## Rattus norvegicus Ccdc91 – Coiled-coil domain-containing protein 91

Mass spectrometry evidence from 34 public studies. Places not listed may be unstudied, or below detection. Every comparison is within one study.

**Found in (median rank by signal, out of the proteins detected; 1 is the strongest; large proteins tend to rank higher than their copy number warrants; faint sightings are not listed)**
spermatids	no. 440 of 4200 (1 study)
spermatocytes	no. 580 of 4300 (1 study)
neurointermediate lobe of pituitary	no. 1500 of 7400 (2 studies, 930 to 2000)
PC12 cells	no. 1100 of 2900 (2 studies, 800 to 1400)
testis	no. 1200 of 3000 (4 studies, 920 to 1600)
INS-1 832/13 cells	no. 1300 of 3200 (1 study)
Sertoli cells	no. 1600 of 4400 (1 study)
cerebellar white matter	no. 1900 of 4900 (1 study)
cultured neuronal cells	no. 2300 of 6300 (1 study)
right atrium	no. 2400 of 5700 (1 study)
cerebellum molecular layer	no. 2300 of 5100 (1 study)
hippocampus	no. 2900 of 8000 (3 studies, 2300 to 3500)
left atrium	no. 2500 of 5600 (1 study)
spinal cord	no. 2700 of 6600 (3 studies, 2100 to 4400)
glomerulus	no. 2700 of 6200 (1 study)
lateral septum	no. 2200 of 3800 (1 study)
kidney	no. 3000 of 7300 (3 studies, 2900 to 3200)
skeletal muscle	no. 2100 of 3400 (1 study)
lung	no. 3400 of 7600 (2 studies, 3300 to 3500)
left ventricle	no. 3000 of 5400 (1 study)
NR8383 cells	no. 3200 of 6000 (1 study)
heart primordium	no. 3500 of 7200 (1 study)
heart	no. 3500 of 6500 (2 studies, 2900 to 4000)
liver	no. 3300 of 5900 (2 studies, 2100 to 4400)
right ventricle	no. 3100 of 5300 (1 study)
primitive heart tube	no. 3700 of 7100 (1 study)
INS-1E cells	no. 4400 of 10000 (1 study)
submandibular gland	no. 3100 of 4700 (1 study)
kidney tubules	no. 3600 of 5900 (1 study)
frontal cortex	no. 4000 of 6700 (1 study)
bone marrow mesenchymal stromal cells	no. 4700 of 7300 (1 study)

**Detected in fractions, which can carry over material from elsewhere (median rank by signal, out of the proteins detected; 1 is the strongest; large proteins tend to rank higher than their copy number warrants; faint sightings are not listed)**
spermatids, manchette	no. 460 of 1700 (1 study)
INS-1E cells, cytoplasm	no. 1900 of 6800 (1 study)

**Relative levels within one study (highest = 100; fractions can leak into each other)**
right atrium 100, left atrium 91, left ventricle 57, right ventricle 47
testis 100, skeletal muscle 36, spleen 21, lung 19, down to liver 10
testis 100, skeletal muscle 46, kidney 27, lung 23
fractions of INS-1E cells: cytoplasm 100, whole 30, nucleus 4, membranes 3

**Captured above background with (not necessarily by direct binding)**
AKAP2 immunoprecipitation vs control IgG, in anti-AKAP2 immunoprecipitations from primary rat cardiac fibroblasts: quantified only in AKAP2 IP (n=3)

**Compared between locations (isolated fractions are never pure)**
cytoplasm vs total lysate, in Rattus norvegicus INS-1E cells: 2.6x higher (n=3)
membrane fraction vs total lysate, in Rattus norvegicus INS-1E cells: 11x lower (n=3)
nucleus vs total lysate, in Rattus norvegicus INS-1E cells: 8.4x lower (n=3)
left atrium vs left ventricle, in heart tissue of rats: 1.6x higher (n=3)
right atrium vs right ventricle, in heart tissue of rats: 2.1x higher (n=3)
leg muscle vs kidney, in Rattus norvegicus: 1.9x higher (n=4)
testis vs liver, both fresh frozen, in Rattus norvegicus: 20x higher (n=4)
testis vs kidney, in Rattus norvegicus: 3.8x higher (n=4)